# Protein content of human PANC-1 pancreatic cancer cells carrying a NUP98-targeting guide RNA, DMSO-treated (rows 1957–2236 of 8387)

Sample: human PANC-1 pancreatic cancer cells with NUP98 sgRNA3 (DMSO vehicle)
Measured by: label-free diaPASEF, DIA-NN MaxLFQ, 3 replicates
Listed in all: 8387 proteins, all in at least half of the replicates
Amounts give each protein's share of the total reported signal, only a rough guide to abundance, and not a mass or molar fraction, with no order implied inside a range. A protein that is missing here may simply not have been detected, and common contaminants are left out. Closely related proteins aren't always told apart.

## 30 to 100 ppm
AAMDC (Mth938 domain-containing protein) [Q9H7C9]; ABHD10 (Palmitoyl-protein thioesterase ABHD10, mitochondrial) [Q9NUJ1]; ACOT2 (Acyl-coenzyme A thioesterase 2, mitochondrial) [P49753]; ACTL6B (Actin-like protein 6B) [O94805]; ADAR (Double-stranded RNA-specific adenosine deaminase) [P55265]; AGFG1 (Arf-GAP domain and FG repeat-containing protein 1) [P52594]; AHCYL1 (S-adenosylhomocysteine hydrolase-like protein 1) [O43865]; AK3 (GTP:AMP phosphotransferase AK3, mitochondrial) [Q9UIJ7]; AKT1S1 (Proline-rich AKT1 substrate 1) [Q96B36]; AP1G1 (AP-1 complex subunit gamma-1) [O43747]; AP2A1 (AP-2 complex subunit alpha-1) [O95782]; AP3M1 (AP-3 complex subunit mu-1) [Q9Y2T2]; APTX (Aprataxin) [Q7Z2E3]; ARF6 (ADP-ribosylation factor 6) [P62330]; ARFIP1 (Arfaptin-1) [P53367]; ARL1 (ADP-ribosylation factor-like protein 1) [P40616]; ARL2 (ADP-ribosylation factor-like protein 2) [P36404]; ARL6IP5 (PRA1 family protein 3) [O75915]; ARRB1 (Beta-arrestin-1) [P49407]; ATG3 (Ubiquitin-like-conjugating enzyme ATG3) [Q9NT62]; ATP1B3 (Sodium/potassium-transporting ATPase subunit beta-3) [P54709]; ATP6V1B2 (V-type proton ATPase subunit B, brain isoform) [P21281].
ATP6V1H (V-type proton ATPase subunit H) [Q9UI12]; BRAT1 (Integrator complex assembly factor BRAT1) [Q6PJG6]; BROX (BRO1 domain-containing protein BROX) [Q5VW32]; CAB39 (Calcium-binding protein 39) [Q9Y376]; CAP2 (Adenylyl cyclase-associated protein 2) [P40123]; CCDC6 (Coiled-coil domain-containing protein 6) [Q16204]; CDCP1 (CUB domain-containing protein 1) [Q9H5V8]; CDK12 (Cyclin-dependent kinase 12) [Q9NYV4]; CDK2 (Cyclin-dependent kinase 2) [P24941]; CEBPZ (CCAAT/enhancer-binding protein zeta) [Q03701]; CEPT1 (Choline/ethanolaminephosphotransferase 1) [Q9Y6K0]; CHMP4A (Charged multivesicular body protein 4a) [Q9BY43]; CHTOP (Chromatin target of PRMT1 protein) [Q9Y3Y2]; CIAO2B (Cytosolic iron-sulfur assembly component 2B) [Q9Y3D0]; CLPTM1 (Putative lipid scramblase CLPTM1) [O96005]; CLPTM1L (Lipid scramblase CLPTM1L) [Q96KA5]; CLPX (ATP-dependent clpX-like chaperone, mitochondrial) [O76031]; CMC1 (COX assembly mitochondrial protein homolog) [Q7Z7K0]; CNBP (CCHC-type zinc finger nucleic acid binding protein) [P62633]; CNN3 (Calponin-3) [Q15417]; CNOT1 (CCR4-NOT transcription complex subunit 1) [A5YKK6]; COA6 (Cytochrome c oxidase assembly factor 6 homolog) [Q5JTJ3].
COMMD2 (COMM domain-containing protein 2) [Q86X83]; COPS6 (COP9 signalosome complex subunit 6) [Q7L5N1]; COPS9 (COP9 signalosome complex subunit 9) [Q8WXC6]; COX6A1 (Cytochrome c oxidase subunit 6A1, mitochondrial) [P12074]; CPD (Carboxypeptidase D) [O75976]; CRTAP (Cartilage-associated protein) [O75718]; CRYBG1 (Beta/gamma crystallin domain-containing protein 1) [Q9Y4K1]; CSNK2A2 (Casein kinase II subunit alpha') [P19784]; CTBP2 (C-terminal-binding protein 2) [P56545]; CUL1 (Cullin-1) [Q13616]; CUL5 (Cullin-5) [Q93034]; CWC15 (Spliceosome-associated protein CWC15 homolog) [Q9P013]; DCAF13 (DDB1- and CUL4-associated factor 13) [Q9NV06]; DCK (Deoxycytidine kinase) [P27707]; DDX19A (ATP-dependent RNA helicase DDX19A) [Q9NUU7]; DDX20 (Probable ATP-dependent RNA helicase DDX20) [Q9UHI6]; DDX27 (Probable ATP-dependent RNA helicase DDX27) [Q96GQ7]; DDX42 (ATP-dependent RNA helicase DDX42) [Q86XP3]; DDX54 (ATP-dependent RNA helicase DDX54) [Q8TDD1]; DECR2 (Peroxisomal 2,4-dienoyl-CoA reductase [(3E)-enoyl-CoA-producing]) [Q9NUI1]; DHX29 (ATP-dependent RNA helicase DHX29) [Q7Z478]; DIABLO (Diablo IAP-binding mitochondrial protein) [Q9NR28].
DNAJB6 (DnaJ homolog subfamily B member 6) [O75190]; DNAJC13 (DnaJ homolog subfamily C member 13) [O75165]; DNAJC15 (DnaJ homolog subfamily C member 15) [Q9Y5T4]; DNMT1 (DNA (cytosine-5)-methyltransferase 1) [P26358]; DSP (Desmoplakin) [P15924]; EHBP1L1 (EH domain-binding protein 1-like protein 1) [Q8N3D4]; EIF2B5 (Translation initiation factor eIF2B subunit epsilon) [Q13144]; EIF4G3 (Eukaryotic translation initiation factor 4 gamma 3) [O43432]; ELOVL5 (Very long chain fatty acid elongase 5) [Q9NYP7]; EPS8L2 (Epidermal growth factor receptor kinase substrate 8-like protein 2) [Q9H6S3]; F11R (Junctional adhesion molecule A) [Q9Y624]; FAHD1 (Oxaloacetate tautomerase FAHD1, mitochondrial) [Q6P587]; FBXO17 (F-box only protein 17) [Q96EF6]; FBXO3 (F-box only protein 3) [Q9UK99]; FLAD1 (FAD synthase) [Q8NFF5]; FLOT1 (Flotillin-1) [O75955]; FTH1 (Ferritin heavy chain) [P02794]; FTSJ3 (pre-rRNA 2'-O-ribose RNA methyltransferase FTSJ3) [Q8IY81]; GCFC2 (Intron Large complex component GCFC2) [P16383]; GEMIN4 (Gem-associated protein 4) [P57678]; GGH (Gamma-glutamyl hydrolase) [Q92820]; GIGYF2 (GRB10-interacting GYF protein 2) [Q6Y7W6].
GNA11 (Guanine nucleotide-binding protein subunit alpha-11) [P29992]; GNG5 (Guanine nucleotide-binding protein G(I)/G(S)/G(O) subunit gamma-5) [P63218]; GNL3 (Guanine nucleotide-binding protein-like 3) [Q9BVP2]; GPRC5A (Retinoic acid-induced protein 3) [Q8NFJ5]; GPS1 (COP9 signalosome complex subunit 1) [Q13098]; GPX4 (Phospholipid hydroperoxide glutathione peroxidase GPX4) [P36969]; GULP1 (PTB domain-containing engulfment adapter protein 1) [Q9UBP9]; HEBP2 (Heme-binding protein 2) [Q9Y5Z4]; HEXIM1 (Protein HEXIM1) [O94992]; HS2ST1 (Heparan sulfate 2-O-sulfotransferase 1) [Q7LGA3]; HSDL2 (Hydroxysteroid dehydrogenase-like protein 2) [Q6YN16]; HTATSF1 (17S U2 SnRNP complex component HTATSF1) [O43719]; IK (Protein Red) [Q13123]; IWS1 (Protein IWS1 homolog) [Q96ST2]; JMJD6 (Bifunctional arginine demethylase and lysyl-hydroxylase JMJD6) [Q6NYC1]; KDM1A (Lysine-specific histone demethylase 1A) [O60341]; KLC2 (Kinesin light chain 2) [Q9H0B6]; LGALS8 (Galectin-8) [O00214]; LIG3 (DNA ligase 3) [P49916]; LIPA (Lysosomal acid lipase/cholesteryl ester hydrolase) [P38571]; LLPH (Protein LLP homolog) [Q9BRT6]; LPCAT2 (Lysophosphatidylcholine acyltransferase 2) [Q7L5N7].
LRRC40 (Leucine-rich repeat-containing protein 40) [Q9H9A6]; LRWD1 (Leucine-rich repeat and WD repeat-containing protein 1) [Q9UFC0]; MAP1LC3B2 (Microtubule-associated protein 1 light chain 3 beta 2) [A6NCE7]; MAPK14 (Mitogen-activated protein kinase 14) [Q16539]; MBOAT7 (Membrane-bound acylglycerophosphatidylinositol O-acyltransferase MBOAT7) [Q96N66]; MCRIP1 (Mapk-regulated corepressor-interacting protein 1) [C9JLW8]; MEA1 (Male-enhanced antigen 1) [Q16626]; MESD (LRP chaperone MESD) [Q14696]; MICAL1 ([F-actin]-monooxygenase MICAL1) [Q8TDZ2]; MICOS10 (MICOS complex subunit MIC10) [Q5TGZ0]; MIX23 (Protein MIX23) [Q4VC31]; MMS19 (MMS19 nucleotide excision repair protein homolog) [Q96T76]; MOB1A (MOB kinase activator 1A) [Q9H8S9]; MPC2 (Mitochondrial pyruvate carrier 2) [O95563]; MPHOSPH10 (U3 small nucleolar ribonucleoprotein protein MPP10) [O00566]; MPP1 (55 kDa erythrocyte membrane protein) [Q00013]; MRPL11 (Large ribosomal subunit protein uL11m) [Q9Y3B7]; MRPL14 (Large ribosomal subunit protein uL14m) [Q6P1L8]; MRPL3 (Large ribosomal subunit protein uL3m) [P09001]; MRPL37 (Large ribosomal subunit protein mL37) [Q9BZE1]; MRPL50 (Large ribosomal subunit protein mL50) [Q8N5N7]; MRPL9 (Large ribosomal subunit protein bL9m) [Q9BYD2].
MRPS17 (Small ribosomal subunit protein uS17m) [Q9Y2R5]; MRPS35 (Small ribosomal subunit protein mS35) [P82673]; MSH6 (DNA mismatch repair protein Msh6) [P52701]; NAA25 (N-alpha-acetyltransferase 25, NatB auxiliary subunit) [Q14CX7]; NAF1 (H/ACA ribonucleoprotein complex non-core subunit NAF1) [Q96HR8]; NCSTN (Nicastrin) [Q92542]; NDUFA2 (NADH dehydrogenase [ubiquinone] 1 alpha subcomplex subunit 2) [O43678]; NDUFA6 (NADH dehydrogenase [ubiquinone] 1 alpha subcomplex subunit 6) [P56556]; NDUFS4 (NADH dehydrogenase [ubiquinone] iron-sulfur protein 4, mitochondrial) [O43181]; NDUFS7 (NADH dehydrogenase [ubiquinone] iron-sulfur protein 7, mitochondrial) [O75251]; NDUFV1 (NADH dehydrogenase [ubiquinone] flavoprotein 1, mitochondrial) [P49821]; NDUFV2 (NADH dehydrogenase [ubiquinone] flavoprotein 2, mitochondrial) [P19404]; NFKBIB (NF-kappa-B inhibitor beta) [Q15653]; NIPSNAP3A (Protein NipSnap homolog 3A) [Q9UFN0]; NMD3 (60S ribosomal export protein NMD3) [Q96D46]; NOB1 (RNA-binding protein NOB1) [Q9ULX3]; NOL3 (Nucleolar protein 3) [O60936]; NOL9 (Polynucleotide 5'-hydroxyl-kinase NOL9) [Q5SY16]; NPC1 (NPC intracellular cholesterol transporter 1) [O15118]; NSA2 (Ribosome biogenesis protein NSA2 homolog) [O95478]; NUBP1 (Cytosolic Fe-S cluster assembly factor NUBP1) [P53384]; NUCB1 (Nucleobindin-1) [Q02818].
NUDT19 (Acyl-coenzyme A diphosphatase NUDT19) [A8MXV4]; NUP107 (Nuclear pore complex protein Nup107) [P57740]; NUP205 (Nuclear pore complex protein Nup205) [Q92621]; NUP37 (Nucleoporin Nup37) [Q8NFH4]; NUP43 (Nucleoporin Nup43) [Q8NFH3]; NUP85 (Nuclear pore complex protein Nup85) [Q9BW27]; OSBPL9 (Oxysterol-binding protein-related protein 9) [Q96SU4]; OVCA2 (Esterase OVCA2) [Q8WZ82]; PDE12 (2',5'-phosphodiesterase 12) [Q6L8Q7]; PDXDC1 (Pyridoxal-dependent decarboxylase domain-containing protein 1) [Q6P996]; PFKM (ATP-dependent 6-phosphofructokinase, muscle type) [P08237]; PHF6 (PHD finger protein 6) [Q8IWS0]; PIK3C2A (Phosphatidylinositol 4-phosphate 3-kinase C2 domain-containing subunit alpha) [O00443]; POLDIP2 (Polymerase delta-interacting protein 2) [Q9Y2S7]; POLDIP3 (Polymerase delta-interacting protein 3) [Q9BY77]; POLE3 (DNA polymerase epsilon subunit 3) [Q9NRF9]; POLR2B (DNA-directed RNA polymerase II subunit RPB2) [P30876]; POLR2E (DNA-directed RNA polymerases I, II, and III subunit RPABC1) [P19388]; POLR2G (DNA-directed RNA polymerase II subunit RPB7) [P62487]; POLR2J (DNA-directed RNA polymerase II subunit RPB11-a) [P52435]; PPAT (Amidophosphoribosyltransferase) [Q06203]; PPCS (Phosphopantothenate--cysteine ligase) [Q9HAB8].
PPIC (Peptidyl-prolyl cis-trans isomerase C) [P45877]; PPIF (Peptidyl-prolyl cis-trans isomerase F, mitochondrial) [P30405]; PPIG (Peptidyl-prolyl cis-trans isomerase G) [Q13427]; PPP1R14B (Protein phosphatase 1 regulatory subunit 14B) [Q96C90]; PPP4R1 (Serine/threonine-protein phosphatase 4 regulatory subunit 1) [Q8TF05]; PPP6C (Serine/threonine-protein phosphatase 6 catalytic subunit) [O00743]; PPP6R1 (Serine/threonine-protein phosphatase 6 regulatory subunit 1) [Q9UPN7]; PQBP1 (Polyglutamine-binding protein 1) [O60828]; PRCP (Lysosomal Pro-X carboxypeptidase) [P42785]; PREB (Guanine nucleotide-exchange factor SEC12) [Q9HCU5]; PRKAA1 (5'-AMP-activated protein kinase catalytic subunit alpha-1) [Q13131]; PRKACB (cAMP-dependent protein kinase catalytic subunit beta) [P22694]; PRKCA (Protein kinase C alpha type) [P17252]; PSMF1 (Proteasome inhibitor PI31 subunit) [Q92530]; PTGR1 (Prostaglandin reductase 1) [Q14914]; PTPN1 (Tyrosine-protein phosphatase non-receptor type 1) [P18031]; PTPN12 (Tyrosine-protein phosphatase non-receptor type 12) [Q05209]; PTPN23 (Tyrosine-protein phosphatase non-receptor type 23) [Q9H3S7]; PUM3 (Pumilio homolog 3) [Q15397]; QSOX2 (Sulfhydryl oxidase 2) [Q6ZRP7]; RAB23 (Ras-related protein Rab-23) [Q9ULC3]; RAB26 (Ras-related protein Rab-26) [Q9ULW5].
RAB34 (Ras-related protein Rab-34) [Q9BZG1]; RAB8A (Ras-related protein Rab-8A) [P61006]; RAD23A (UV excision repair protein RAD23 homolog A) [P54725]; RBBP5 (Retinoblastoma-binding protein 5) [Q15291]; RBM12 (RNA-binding protein 12) [Q9NTZ6]; RBM12B (RNA-binding protein 12B) [Q8IXT5]; RBM22 (Pre-mRNA-splicing factor RBM22) [Q9NW64]; RBM28 (RNA-binding protein 28) [Q9NW13]; RBM42 (RNA-binding protein 42) [Q9BTD8]; RFC2 (Replication factor C subunit 2) [P35250]; RHOT2 (Mitochondrial Rho GTPase 2) [Q8IXI1]; RIF1 (Telomere-associated protein RIF1) [Q5UIP0]; RNMT (mRNA cap guanine-N(7) methyltransferase) [O43148]; ROCK2 (Rho-associated protein kinase 2) [O75116]; RP2 (Protein XRP2) [O75695]; RRP1 (Ribosomal RNA processing protein 1 homolog A) [P56182]; RUFY1 (RUN and FYVE domain-containing protein 1) [Q96T51]; SART1 (U4/U6.U5 tri-snRNP-associated protein 1) [O43290]; SART3 (Spliceosome associated factor 3, U4/U6 recycling protein) [Q15020]; SCPEP1 (Retinoid-inducible serine carboxypeptidase) [Q9HB40]; SCYL1 (N-terminal kinase-like protein) [Q96KG9]; SEC61B (Protein transport protein Sec61 subunit beta) [P60468].
SEPTIN6 (Septin-6) [Q14141]; SERPINB1 (Leukocyte elastase inhibitor) [P30740]; SH3GL1 (Endophilin-A2) [Q99961]; SLC25A12 (Electrogenic aspartate/glutamate antiporter SLC25A12, mitochondrial) [O75746]; SLC26A2 (Sulfate transporter) [P50443]; SLTM (SAFB-like transcription modulator) [Q9NWH9]; SMARCB1 (SWI/SNF-related matrix-associated actin-dependent regulator of chromatin subfamily B member 1) [Q12824]; SMARCD1 (SWI/SNF-related matrix-associated actin-dependent regulator of chromatin subfamily D member 1) [Q96GM5]; SMIM12 (Small integral membrane protein 12) [Q96EX1]; SMN1 (Survival motor neuron protein) [Q16637]; SNRNP40 (U5 small nuclear ribonucleoprotein 40 kDa protein) [Q96DI7]; SNX1 (Sorting nexin-1) [Q13596]; SNX12 (Sorting nexin-12) [Q9UMY4]; SNX6 (Sorting nexin-6) [Q9UNH7]; SRP19 (Signal recognition particle 19 kDa protein) [P09132]; STIM1 (Stromal interaction molecule 1) [Q13586]; SYAP1 (Synapse-associated protein 1) [Q96A49]; TES (Testin) [Q9UGI8]; THOC3 (THO complex subunit 3) [Q96J01]; TIGAR (Fructose-2,6-bisphosphatase TIGAR) [Q9NQ88]; TIMM10 (Mitochondrial import inner membrane translocase subunit Tim10) [P62072]; TIMMDC1 (Complex I assembly factor TIMMDC1, mitochondrial) [Q9NPL8].
TM9SF2 (Transmembrane 9 superfamily member 2) [Q99805]; TMED7 (Transmembrane emp24 domain-containing protein 7) [Q9Y3B3]; TMEM205 (Transmembrane protein 205) [Q6UW68]; TMEM214 (Transmembrane protein 214) [Q6NUQ4]; TMX3 (Protein disulfide-isomerase TMX3) [Q96JJ7]; TOM1 (Target of Myb1 membrane trafficking protein) [O60784]; TP53BP1 (TP53-binding protein 1) [Q12888]; TPBG (Trophoblast glycoprotein) [Q13641]; TPM2 (Tropomyosin beta chain) [P07951]; TPP2 (Tripeptidyl-peptidase 2) [P29144]; TRIM47 (E3 ubiquitin-protein ligase TRIM47) [Q96LD4]; TXLNA (Alpha-taxilin) [P40222]; TXNDC9 (Thioredoxin domain-containing protein 9) [O14530]; TYMP (Thymidine phosphorylase) [P19971]; TYMS (Thymidylate synthase) [P04818]; UBA6 (Ubiquitin-like modifier-activating enzyme 6) [A0AVT1]; UBE2E1 (Ubiquitin-conjugating enzyme E2 E1) [P51965]; UBE4A (Ubiquitin conjugation factor E4 A) [Q14139]; UBE4B (Ubiquitin conjugation factor E4 B) [O95155]; UBL4A (Ubiquitin-like protein 4A) [P11441]; UBOX5 (RING finger protein 37) [O94941]; UFC1 (Ubiquitin-fold modifier-conjugating enzyme 1) [Q9Y3C8].
UFL1 (E3 UFM1-protein ligase 1) [O94874]; USP24 (Ubiquitin carboxyl-terminal hydrolase 24) [Q9UPU5]; USP48 (Ubiquitin carboxyl-terminal hydrolase 48) [Q86UV5]; VPS37B (Vacuolar protein sorting-associated protein 37B) [Q9H9H4]; VRK1 (Serine/threonine-protein kinase VRK1) [Q99986]; WAPL (Wings apart-like protein homolog) [Q7Z5K2]; WBP2 (WW domain-binding protein 2) [Q969T9]; WDR26 (WD repeat-containing protein 26) [Q9H7D7]; WDR36 (WD repeat-containing protein 36) [Q8NI36]; WNK1 (Serine/threonine-protein kinase WNK1) [Q9H4A3]; YES1 (Tyrosine-protein kinase Yes) [P07947]; ZC3H4 (Zinc finger CCCH domain-containing protein 4) [Q9UPT8]; ZC3HAV1 (Zinc finger CCCH-type antiviral protein 1) [Q7Z2W4]; ZNF207 (BUB3-interacting and GLEBS motif-containing protein ZNF207) [O43670]; ZNHIT6 (Box C/D snoRNA protein 1) [Q9NWK9]; ZWILCH (Protein zwilch homolog) [Q9H900].